LOC100776330 (Elongation factor 1-alpha) in Glycine max [A0A0R4J4C3]

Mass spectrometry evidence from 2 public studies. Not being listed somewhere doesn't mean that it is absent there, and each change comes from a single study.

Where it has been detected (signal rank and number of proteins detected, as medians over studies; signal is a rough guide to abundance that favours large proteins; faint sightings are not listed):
* miso (microbial community with Glycine max)	rank 110 of 1200 (1 study)
* tempeh (microbial community with Glycine max)	rank 110 of 1100 (1 study)
* tofu	rank 180 of 1300 (1 study)
* alternative protein food	rank 800 of 4300 (1 study)